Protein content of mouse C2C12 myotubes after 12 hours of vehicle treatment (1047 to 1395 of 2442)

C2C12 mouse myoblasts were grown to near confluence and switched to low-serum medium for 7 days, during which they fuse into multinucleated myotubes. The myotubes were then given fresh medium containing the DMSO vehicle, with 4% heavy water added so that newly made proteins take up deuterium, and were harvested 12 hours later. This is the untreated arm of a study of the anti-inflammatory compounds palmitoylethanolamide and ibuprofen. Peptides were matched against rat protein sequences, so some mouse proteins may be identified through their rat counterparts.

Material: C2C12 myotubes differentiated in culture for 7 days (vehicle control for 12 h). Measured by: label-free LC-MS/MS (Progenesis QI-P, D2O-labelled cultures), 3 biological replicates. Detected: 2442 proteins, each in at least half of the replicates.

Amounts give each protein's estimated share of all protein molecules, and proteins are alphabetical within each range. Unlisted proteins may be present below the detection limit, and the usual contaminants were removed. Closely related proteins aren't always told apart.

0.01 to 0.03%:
Aamdc (Mth938 domain-containing protein) [Q8R0P4]; Abce1 (ATP-binding cassette sub-family E member 1) [P61222]; Aco1 (Cytoplasmic aconitate hydratase) [ACOC_MOUSE]; Adgre5 (Adhesion G protein-coupled receptor E5) [Q9Z0M6]; Ahcyl1 (S-adenosylhomocysteine hydrolase-like protein 1) [Q80SW1]; Ahsa1 (Activator of 90 kDa heat shock protein ATPase homolog 1) [Q8BK64]; Aimp2 (Aminoacyl tRNA synthase complex-interacting multifunctional protein 2) [Q8R010]; Aip (AH receptor-interacting protein) [O08915]; Aldh3b1/Aldh3b2/Aldh3b3 (Aldehyde dehydrogenase family 3 member B1) [Q80VQ0]; Ankrd2 (Ankyrin repeat domain-containing protein 2) [Q9WV06]; Ap2b1 (AP-2 complex subunit beta) [Q9DBG3]; Ap2m1 (AP-2 complex subunit mu) [P84091]; Ap3d1 (AP-3 complex subunit delta-1) [O54774]; Arpc5 (Actin-related protein 2/3 complex subunit 5) [Q9CPW4].
Arpp19 (cAMP-regulated phosphoprotein 19) [P56212]; Atp1b3 (Sodium/potassium-transporting ATPase subunit beta-3) [P97370]; Atp6v1f (V-type proton ATPase subunit F) [Q9D1K2]; B2m (Beta-2-microglobulin) [P01887]; Baiap2l1 (BAR/IMD domain-containing adapter protein 2-like 1) [Q9DBJ3]; Cacna1s/Cacna1c/Cacna1d/… (Voltage-dependent L-type calcium channel subunit alpha-1S) [Q02789]; Cacna2d1/Cacna2d2 (Voltage-dependent calcium channel subunit alpha-2/delta-1) [O08532]; Cacybp (Calcyclin-binding protein) [Q9CXW3]; Casp3 (Caspase-3) [P70677]; Chmp5 (Charged multivesicular body protein 5) [Q9D7S9]; Ciapin1 (Anamorsin) [Q8WTY4]; Cobl (Protein cordon-bleu) [Q5NBX1]; Copg1 (Coatomer subunit gamma-1) [Q9QZE5]; Cops3 (COP9 signalosome complex subunit 3) [O88543].
Cpne1 (Copine-1) [Q8C166]; Crk (Adapter molecule crk) [Q64010]; Csrp2 (Cysteine and glycine-rich protein 2) [P97314]; Ctbp1 (C-terminal-binding protein 1) [O88712]; Ctnnd1 (Catenin delta-1) [P30999]; Cyfip1 (Cytoplasmic FMR1-interacting protein 1) [Q7TMB8]; Dcaf8 (DDB1- and CUL4-associated factor 8) [Q8N7N5]; Derl1 (Derlin-1) [Q99J56]; Dnajb6/Dnajb2/Dnajb7 (DnaJ homolog subfamily B member 6) [O54946]; Dync1li2 (Cytoplasmic dynein 1 light intermediate chain 2) [Q6PDL0]; Ech1 (Delta(3,5)-Delta(2,4)-dienoyl-CoA isomerase, mitochondrial) [O35459]; Eif3m (Eukaryotic translation initiation factor 3 subunit M) [Q99JX4]; Ensa (Alpha-endosulfine) [P60840]; Fam114a1 (Protein Noxp20) [Q9D281].
Farsb (Phenylalanine--tRNA ligase beta subunit) [Q9WUA2]; Fhl2 (Four and a half LIM domains protein 2) [O70433]; Fth1 (Ferritin heavy chain) [P09528]; Fundc2 (FUN14 domain-containing protein 2) [Q9D6K8]; Gart (Trifunctional purine biosynthetic protein adenosine-3) [Q64737]; Gfm1 (Elongation factor G, mitochondrial) [Q8K0D5]; Glg1 (Golgi apparatus protein 1) [Q61543]; Gna11/Gnaq/Gna14/… (Guanine nucleotide-binding protein subunit alpha-11) [P21278]; Gpd2 (Glycerol-3-phosphate dehydrogenase, mitochondrial) [Q64521]; Gpt2 (Alanine aminotransferase 2) [Q8BGT5]; Grb2 (Growth factor receptor-bound protein 2) [Q60631]; Grhpr (Glyoxylate reductase/hydroxypyruvate reductase) [Q91Z53]; Gsta1/Gsta2 (Glutathione S-transferase A1) [P13745]; Gsta4/Gsta3 (Glutathione S-transferase A4) [P24472].
Gys1 (Glycogen [starch] synthase, muscle) [Q9Z1E4]; Hagh (Hydroxyacylglutathione hydrolase, mitochondrial) [Q99KB8]; Hexb (Beta-hexosaminidase subunit beta) [P20060]; Hibadh (3-hydroxyisobutyrate dehydrogenase, mitochondrial) [Q99L13]; Hint2 (Adenosine 5'-monophosphoramidase HINT2) [Q9D0S9]; Hmgcs1 (Hydroxymethylglutaryl-CoA synthase, cytoplasmic) [Q8JZK9]; Hnrnpa0 (Heterogeneous nuclear ribonucleoprotein A0) [Q9CX86]; Hnrnph1 (Heterogeneous nuclear ribonucleoprotein H) [O35737]; Hspb7 (Heat shock protein beta-7) [P35385]; Hypk (Huntingtin-interacting protein K) [Q9CR41]; Ide (Insulin-degrading enzyme) [Q9JHR7]; Idh3g (Isocitrate dehydrogenase [NAD] subunit gamma 1, mitochondrial) [P70404]; Impa1 (Inositol monophosphatase 1) [O55023]; Impdh2 (Inosine-5'-monophosphate dehydrogenase 2) [P24547].
Kank2 (KN motif and ankyrin repeat domain-containing protein 2) [Q8BX02]; Lamtor1 (Ragulator complex protein LAMTOR1) [Q9CQ22]; Lamtor2 (Ragulator complex protein LAMTOR2) [Q9JHS3]; Letm1 (Mitochondrial proton/calcium exchanger protein) [Q9Z2I0]; Lmnb1 (Lamin-B1) [P14733]; Lmnb2 (Lamin-B2) [P21619]; Lpp (Lipoma-preferred partner homolog) [Q8BFW7]; Lrrfip1/Lrrfip2 (Leucine-rich repeat flightless-interacting protein 1) [Q3UZ39]; Lsm8 (U6 snRNA-associated Sm-like protein LSm8) [Q6ZWM4]; Lzic (Protein LZIC) [Q8K3C3]; M6pr (Cation-dependent mannose-6-phosphate receptor) [P24668]; Macrod1 (ADP-ribose glycohydrolase MACROD1) [Q922B1]; Map7d1 (MAP7 domain-containing protein 1) [A2AJI0]; Mcrip1 (Mapk-regulated corepressor-interacting protein 1) [Q3UGS4].
Metap1 (Methionine aminopeptidase 1) [Q8BP48]; Mix23 (Protein MIX23) [Q8R3Q6]; Mrpl23 (Large ribosomal subunit protein uL23m) [O35972]; Mrrf (Ribosome-recycling factor, mitochondrial) [Q9D6S7]; Mtarc2/Mtarc1 (Mitochondrial amidoxime reducing component 2) [Q922Q1]; Mtch1 (Mitochondrial carrier homolog 1) [Q791T5]; Mthfd1l (Monofunctional C1-tetrahydrofolate synthase, mitochondrial) [Q3V3R1]; Mydgf (Myeloid-derived growth factor) [Q9CPT4]; Myg1 (MYG1 exonuclease) [Q9JK81]; Myo1c/Myo1a (Unconventional myosin-Ic) [Q9WTI7]; Naa10/Naa11 (N-alpha-acetyltransferase 10) [Q9QY36]; Naa15/Naa16 (N-alpha-acetyltransferase 15, NatA auxiliary subunit) [Q80UM3]; Napa (Alpha-soluble NSF attachment protein) [Q9DB05]; Ncstn (Nicastrin) [P57716].
Ndufa7 (NADH dehydrogenase [ubiquinone] 1 alpha subcomplex subunit 7) [Q9Z1P6]; Ndufb7 (NADH dehydrogenase [ubiquinone] 1 beta subcomplex subunit 7) [Q9CR61]; Ndufb8 (NADH dehydrogenase [ubiquinone] 1 beta subcomplex subunit 8, mitochondrial) [Q9D6J5]; Nedd4 (E3 ubiquitin-protein ligase NEDD4) [P46935]; Nipsnap2 (Protein NipSnap homolog 2) [O55126]; Nptn (Neuroplastin) [P97300]; Nt5c (5'(3')-deoxyribonucleotidase, cytosolic type) [Q9JM14]; Oat (Ornithine aminotransferase, mitochondrial) [P29758]; Ociad1 (OCIA domain-containing protein 1) [Q9CRD0]; Palm (Paralemmin-1) [Q9Z0P4]; Parp3 (Protein mono-ADP-ribosyltransferase PARP3) [Q3ULW8]; Pdcd6 (Programmed cell death protein 6) [P12815]; Pdlim5 (PDZ and LIM domain protein 5) [Q8CI51]; Pdlim7 (PDZ and LIM domain protein 7) [Q3TJD7].
Pex19 (Peroxisomal biogenesis factor 19) [Q8VCI5]; Pgp (Glycerol-3-phosphate phosphatase) [Q8CHP8]; Pitrm1 (Presequence protease, mitochondrial) [Q8K411]; Plaa (Phospholipase A-2-activating protein) [P27612]; Plxnb2/Plxnc1/Plxnd1 (Plexin-B2) [B2RXS4]; Pmm2/Pmm1 (Phosphomannomutase 2) [Q9Z2M7]; Pmpcb (Mitochondrial-processing peptidase subunit beta) [Q9CXT8]; Pnp (Purine nucleoside phosphorylase) [P23492]; Ppm1g (Protein phosphatase 1G) [Q61074]; Ppp1r7 (Protein phosphatase 1 regulatory subunit 7) [Q3UM45]; Ppp2cb (Serine/threonine-protein phosphatase 2A catalytic subunit beta isoform) [P62715]; Prkar2a (cAMP-dependent protein kinase type II-alpha regulatory subunit) [P12367]; Prmt5 (Protein arginine N-methyltransferase 5) [Q8CIG8]; Prpf19 (Pre-mRNA-processing factor 19) [Q99KP6].
Psmb3 (Proteasome subunit beta type-3) [Q9R1P1]; Psmd5 (26S proteasome non-ATPase regulatory subunit 5) [Q8BJY1]; Psme2 (Proteasome activator complex subunit 2) [P97372]; Psme3 (Proteasome activator complex subunit 3) [P61290]; Ptbp1 (Polypyrimidine tract-binding protein 1) [P17225]; Ptgfrn (Prostaglandin F2 receptor negative regulator) [Q9WV91]; Ptgs1/Ptgs2 (Prostaglandin G/H synthase 1) [P22437]; Pycr2 (Pyrroline-5-carboxylate reductase 2) [Q922Q4]; Q91V76 (Ester hydrolase C11orf54 homolog); Rab21 (Ras-related protein Rab-21) [P35282]; Rab31/Rab22a (Ras-related protein Rab-31) [Q921E2]; Rala (Ras-related protein Ral-A) [P63321]; Rpl21 (Large ribosomal subunit protein eL21) [O09167]; Ruvbl1 (RuvB-like 1) [P60122].
Ruvbl2 (RuvB-like 2) [Q9WTM5]; Scpep1 (Retinoid-inducible serine carboxypeptidase) [Q920A5]; Sec11a (Signal peptidase complex catalytic subunit SEC11A) [Q9R0P6]; Serinc1 (Serine incorporator 1) [Q9QZI8]; Sf3b3 (Splicing factor 3B subunit 3) [Q921M3]; Slc16a1 (Monocarboxylate transporter 1) [P53986]; Sms (Spermine synthase) [P97355]; Snrnp70 (U1 small nuclear ribonucleoprotein 70 kDa) [Q62376]; Snrpf (Small nuclear ribonucleoprotein F) [P62307]; Snx12 (Sorting nexin-12) [O70493]; Snx5 (Sorting nexin-5) [Q9D8U8]; Snx6/Snx32 (Sorting nexin-6) [Q6P8X1]; Spcs3 (Signal peptidase complex subunit 3) [Q6ZWQ7]; Srm (Spermidine synthase) [Q64674].
Srp9 (Signal recognition particle 9 kDa protein) [P49962]; Stx12 (Syntaxin-12) [Q9ER00]; Stx7 (Syntaxin-7) [O70439]; Suox (Sulfite oxidase, mitochondrial) [Q8R086]; Surf4 (Surfeit locus protein 4) [Q64310]; Sync (Syncoilin) [Q9EPM5]; Tm9sf3 (Transmembrane 9 superfamily member 3) [Q9ET30]; Tmed9 (Transmembrane emp24 domain-containing protein 9) [Q99KF1]; Tnpo1 (Transportin-1) [Q8BFY9]; Tom1 (Target of Myb1 membrane trafficking protein) [O88746]; Tomm22 (Mitochondrial import receptor subunit TOM22 homolog) [Q9CPQ3]; Tor1aip1 (Torsin-1A-interacting protein 1) [Q921T2]; Tsn (Translin) [Q62348]; Tspan7 (Tetraspanin-7) [Q62283].
Ttll12 (Tubulin--tyrosine ligase-like protein 12) [Q3UDE2]; Twf1 (Twinfilin-1) [Q91YR1]; Txnrd1 (Thioredoxin reductase 1, cytoplasmic) [Q9JMH6]; U2af1/U2af1l4 (Splicing factor U2AF 35 kDa subunit) [Q9D883]; Ubqln2 (Ubiquilin-2) [Q9QZM0]; Uggt1 (UDP-glucose:glycoprotein glucosyltransferase 1) [Q6P5E4]; Usp9x (Ubiquitin carboxyl-terminal hydrolase 9X) [P70398]; Ykt6 (Synaptobrevin homolog YKT6) [Q9CQW1].

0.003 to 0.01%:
Abcf1 (ATP-binding cassette sub-family F member 1) [Q6P542]; Abcf2 (ATP-binding cassette sub-family F member 2) [Q99LE6]; Abr/Bcr (Active breakpoint cluster region-related protein) [Q5SSL4]; Acbd3 (Golgi resident protein GCP60) [Q8BMP6]; Acot2/Acot1/Acot3/… (Acyl-coenzyme A thioesterase 2, mitochondrial) [Q9QYR9]; Adrm1 (Proteasomal ubiquitin receptor ADRM1) [Q9JKV1]; Afg3l2/Ank2 (Mitochondrial inner membrane m-AAA protease component AFG3L2) [Q8JZQ2]; Agps (Alkyldihydroxyacetonephosphate synthase, peroxisomal) [Q8C0I1]; Akr7a2 (Aflatoxin B1 aldehyde reductase member 2) [Q8CG76]; Aldh3a2 (Aldehyde dehydrogenase family 3 member A2) [P47740]; Aldh6a1 (Methylmalonate-semialdehyde/malonate-semialdehyde dehydrogenase [acylating], mitochondrial) [Q9EQ20]; Aqp1 (Aquaporin-1) [Q02013]; Arf6 (ADP-ribosylation factor 6) [P62331]; Arfgap3 (ADP-ribosylation factor GTPase-activating protein 3) [Q9D8S3]; Arl1 (ADP-ribosylation factor-like protein 1) [P61211]; Arl3 (ADP-ribosylation factor-like protein 3) [Q9WUL7]; Atad3 (ATPase family AAA domain-containing protein 3) [ATAD3_MOUSE]; Atp2b1/Atp2b2 (Plasma membrane calcium-transporting ATPase 1) [G5E829]; Atp6v1c1/Atp6v1c2 (V-type proton ATPase subunit C 1) [Q9Z1G3]; Atxn10 (Ataxin-10) [P28658]; Bcl2l13 (Bcl-2-like protein 13) [P59017]; Bpnt2 (Golgi-resident adenosine 3',5'-bisphosphate 3'-phosphatase) [Q80V26]; Brk1 (Protein BRICK1) [Q91VR8]; Brox (BRO1 domain-containing protein BROX) [Q8K2Q7]; Camk2g (Calcium/calmodulin-dependent protein kinase type II subunit gamma) [Q923T9]; Cand2 (Cullin-associated NEDD8-dissociated protein 2) [Q6ZQ73]; Cap2 (Adenylyl cyclase-associated protein 2) [Q9CYT6].
Cbfb (Core-binding factor subunit beta) [Q08024]; Ccdc124 (Coiled-coil domain-containing protein 124) [Q9D8X2]; Ccdc47 (PAT complex subunit CCDC47) [Q9D024]; Cdk9 (Cyclin-dependent kinase 9) [Q99J95]; Chmp1a (Charged multivesicular body protein 1a) [Q921W0]; Chp1 (Calcineurin B homologous protein 1) [P61022]; Chrng (Acetylcholine receptor subunit gamma) [P04760]; Cmbl (Carboxymethylenebutenolidase homolog) [Q8R1G2]; Colec12 (Collectin-12) [Q8K4Q8]; Cpne2 (Copine-2) [P59108]; Cpt2 (Carnitine O-palmitoyltransferase 2, mitochondrial) [P52825]; Crkl (Crk-like protein) [P47941]; Cst3 (Cystatin-C) [P21460]; Ctps1 (CTP synthase 1) [P70698]; Ctsa (Lysosomal protective protein) [P16675]; Cyrib/Cyria (CYFIP-related Rac1 interactor B) [Q921M7]; Dcps (m7GpppX diphosphatase) [Q9DAR7]; Dctn1 (Dynactin subunit 1) [O08788]; Ddx17 (Probable ATP-dependent RNA helicase DDX17) [Q501J6]; Dlgap4 (Disks large-associated protein 4) [B1AZP2]; Dnajb4 (DnaJ homolog subfamily B member 4) [Q9D832]; Drg1 (Developmentally-regulated GTP-binding protein 1) [P32233]; Eea1 (Early endosome antigen 1) [Q8BL66]; Efhd2 (EF-hand domain-containing protein D2) [Q9D8Y0]; Ehd2 (EH domain-containing protein 2) [Q8BH64]; Eif2a (Eukaryotic translation initiation factor 2A) [Q8BJW6]; Elavl1 (ELAV-like protein 1) [P70372].
Emc3 (ER membrane protein complex subunit 3) [Q99KI3]; Enah (Protein enabled homolog) [Q03173]; Epb41l2 (Band 4.1-like protein 2) [O70318]; Erlin2/Erlin1 (Erlin-2) [Q8BFZ9]; Ethe1 (Persulfide dioxygenase ETHE1, mitochondrial) [Q9DCM0]; Fah (Fumarylacetoacetase) [P35505]; Far1 (Fatty acyl-CoA reductase 1) [Q922J9]; Farsa (Phenylalanine--tRNA ligase alpha subunit) [Q8C0C7]; Fkbp9 (Peptidyl-prolyl cis-trans isomerase FKBP9) [Q9Z247]; Flii (Protein flightless-1 homolog) [Q9JJ28]; Flot1 (Flotillin-1) [O08917]; G6pdx/G6pd2 (Glucose-6-phosphate 1-dehydrogenase X) [Q00612]; Gaa (Lysosomal alpha-glucosidase) [P70699]; Galnt2/Galnt4 (Polypeptide N-acetylgalactosaminyltransferase 2) [Q6PB93]; Gcn1 (Stalled ribosome sensor GCN1) [E9PVA8]; Glrx5 (Glutaredoxin-related protein 5, mitochondrial) [Q80Y14]; Gls (Glutaminase kidney isoform, mitochondrial) [D3Z7P3]; Gm2a (Ganglioside GM2 activator) [Q60648]; Gnao1 (Guanine nucleotide-binding protein G(o) subunit alpha) [P18872]; Grn (Progranulin) [P28798]; Hars1 (Histidine--tRNA ligase, cytoplasmic) [Q61035]; Hp1bp3 (Heterochromatin protein 1-binding protein 3) [Q3TEA8]; Hspg2 (Basement membrane-specific heparan sulfate proteoglycan core protein) [Q05793]; Htra2 (Serine protease HTRA2, mitochondrial) [Q9JIY5]; Ilf2 (Interleukin enhancer-binding factor 2) [Q9CXY6]; Iscu (Iron-sulfur cluster assembly enzyme ISCU) [Q9D7P6]; Itga5 (Integrin alpha-5) [P11688].
Itgb5 (Integrin beta-5) [O70309]; Jph2 (Junctophilin-2) [Q9ET78]; Lamtor3 (Ragulator complex protein LAMTOR3) [O88653]; Lcmt2 (tRNA wybutosine-synthesizing protein 4) [Q8BYR1]; Lin7c (Protein lin-7 homolog C) [O88952]; Lsm6 (U6 snRNA-associated Sm-like protein LSm6) [P62313]; Lsm7/Caskin2 (U6 snRNA-associated Sm-like protein LSm7) [Q9CQQ8]; Lypla1 (Acyl-protein thioesterase 1) [P97823]; Mat2b (Methionine adenosyltransferase 2 subunit beta) [Q99LB6]; Mcts1/Mcts2 (Malignant T-cell-amplified sequence 1) [Q9DB27]; Memo1 (Protein MEMO1) [Q91VH6]; Mob4 (MOB-like protein phocein) [Q6PEB6]; Mtx2 (Metaxin-2) [O88441]; Mvd (Diphosphomevalonate decarboxylase) [Q99JF5]; Mycbp (c-Myc-binding protein) [Q9EQS3]; Ndrg1 (Protein NDRG1) [Q62433]; Ndufb4 (NADH dehydrogenase [ubiquinone] 1 beta subcomplex subunit 4) [Q9CQC7]; Ndufc2 (NADH dehydrogenase [ubiquinone] 1 subunit C2) [Q9CQ54]; Nit1 (Deaminated glutathione amidase) [Q8VDK1]; Nomo1 (BOS complex subunit NOMO1) [Q6GQT9]; Nradd (Death domain-containing membrane protein NRADD) [Q8CJ26]; Obscn (Obscurin) [A2AAJ9]; Opa1/Tlr8 (Dynamin-like GTPase OPA1, mitochondrial) [P58281]; Ostf1 (Osteoclast-stimulating factor 1) [Q62422]; Pak1 (Serine/threonine-protein kinase PAK 1) [O88643]; Pcyt1a/Pcyt1b (Choline-phosphate cytidylyltransferase A) [P49586]; Pdhx (Pyruvate dehydrogenase protein X component, mitochondrial) [Q8BKZ9].
Pfdn6 (Prefoldin subunit 6) [Q03958]; Pfkp (ATP-dependent 6-phosphofructokinase, platelet type) [Q9WUA3]; Pgam5 (Serine/threonine-protein phosphatase PGAM5, mitochondrial) [Q8BX10]; Pgm2 (Phosphopentomutase) [Q7TSV4]; Pin4 (Peptidyl-prolyl cis-trans isomerase NIMA-interacting 4) [Q9CWW6]; Pip4p2 (Type 2 phosphatidylinositol 4,5-bisphosphate 4-phosphatase) [Q9CZX7]; Plod2 (Procollagen-lysine,2-oxoglutarate 5-dioxygenase 2) [Q9R0B9]; Plscr3 (Phospholipid scramblase 3) [Q9JIZ9]; Pon2 (Serum paraoxonase/arylesterase 2) [Q62086]; Por (NADPH--cytochrome P450 reductase) [P37040]; Ppm1b (Protein phosphatase 1B) [P36993]; Ppp3cb/Ppp3cc (Serine/threonine-protein phosphatase 2B catalytic subunit beta isoform) [P48453]; Ppp5c (Serine/threonine-protein phosphatase 5) [Q60676]; Prkaa1/Prkaa2 (5'-AMP-activated protein kinase catalytic subunit alpha-1) [Q5EG47]; Prune2 (Protein prune homolog 2) [Q52KR3]; Psph (Phosphoserine phosphatase) [Q99LS3]; Ptpn11 (Tyrosine-protein phosphatase non-receptor type 11) [P35235]; Ptrh2 (Peptidyl-tRNA hydrolase 2, mitochondrial) [Q8R2Y8]; Puf60 (Poly(U)-binding-splicing factor PUF60) [Q3UEB3]; Pycr3 (Pyrroline-5-carboxylate reductase 3) [Q9DCC4]; Pygb (Glycogen phosphorylase, brain form) [Q8CI94]; Rab8a (Ras-related protein Rab-8A) [P55258]; Rbm24 (RNA-binding protein 24) [D3Z4I3]; Rbm8a (RNA-binding protein 8A) [Q9CWZ3]; Rcc1 (Regulator of chromosome condensation) [Q8VE37]; Rexo2 (Oligoribonuclease, mitochondrial) [Q9D8S4]; Rnpep (Aminopeptidase B) [Q8VCT3].
Rragc/Rragd (Ras-related GTP-binding protein C) [Q99K70]; Rwdd1 (RWD domain-containing protein 1) [Q9CQK7]; S100a1 (Protein S100-A1) [P56565]; S100a16 (Protein S100-A16) [Q9D708]; Sacm1l (Phosphatidylinositol-3-phosphatase SAC1) [Q9EP69]; Sae1 (SUMO-activating enzyme subunit 1) [Q9R1T2]; Samm50 (Sorting and assembly machinery component 50 homolog) [Q8BGH2]; Sccpdh (Saccharopine dehydrogenase-like oxidoreductase) [Q8R127]; Sdhc (Succinate dehydrogenase cytochrome b560 subunit, mitochondrial) [Q9CZB0]; Sec23ip (SEC23-interacting protein) [Q6NZC7]; Sec61a2 (Protein transport protein Sec61 subunit alpha isoform 2) [Q9JLR1]; Sh3gl1/Sh3gl2 (Endophilin-A2) [Q62419]; Slc7a5 (Large neutral amino acids transporter small subunit 1) [Q9Z127]; Snx2 (Sorting nexin-2) [Q9CWK8]; Sorbs1 (Sorbin and SH3 domain-containing protein 1) [Q62417]; Spcs2 (Signal peptidase complex subunit 2) [Q9CYN2]; Sqor (Sulfide:quinone oxidoreductase, mitochondrial) [Q9R112]; Srprb (Signal recognition particle receptor subunit beta) [P47758]; Stam (Signal transducing adapter molecule 1) [P70297]; Stoml2 (Stomatin-like protein 2, mitochondrial) [Q99JB2]; Suclg2 (Succinate--CoA ligase [GDP-forming] subunit beta, mitochondrial) [Q9Z2I8]; Sugt1 (Protein SGT1 homolog) [Q9CX34]; Tgm2 (Protein-glutamine gamma-glutamyltransferase 2) [P21981]; Timm10 (Mitochondrial import inner membrane translocase subunit Tim10) [P62073]; Timm44 (Mitochondrial import inner membrane translocase subunit TIM44) [O35857]; Tjp1 (Tight junction protein 1) [P39447]; Tmed5 (Transmembrane emp24 domain-containing protein 5) [Q9CXE7].
Tmod1 (Tropomodulin-1) [P49813]; Tomm70 (Mitochondrial import receptor subunit TOM70) [Q9CZW5]; Tsfm (Elongation factor Ts, mitochondrial) [Q9CZR8]; Tsg101 (Tumor susceptibility gene 101 protein) [Q61187]; Uba3 (NEDD8-activating enzyme E1 catalytic subunit) [Q8C878]; Ube2z (Ubiquitin-conjugating enzyme E2 Z) [Q3UE37]; Uchl3/Uchl4 (Ubiquitin carboxyl-terminal hydrolase isozyme L3) [Q9JKB1]; Upf1 (Regulator of nonsense transcripts 1) [Q9EPU0]; Wasf2/Wasf1 (Actin-binding protein WASF2) [Q8BH43]; Wbp2 (WW domain-binding protein 2) [P97765]; Wnk1/Wnk2/Wnk3/… (Serine/threonine-protein kinase WNK1) [P83741].